Chlorocebus sabaeus Lactamase beta (LACTB)

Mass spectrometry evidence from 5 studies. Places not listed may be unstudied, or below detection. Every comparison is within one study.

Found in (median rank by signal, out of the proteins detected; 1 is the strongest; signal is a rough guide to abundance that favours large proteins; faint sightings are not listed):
* Vero E6 cells — #1200 of 5100 (2 studies, 910 to 1500)
* Vero E6 cells (Chlorocebus sabaeus with Severe acute respiratory syndrome coronavirus 2) — #1100 of 4300 (4 studies, 660 to 1600)
* COS-7 cells — #2800 of 7900 (1 study)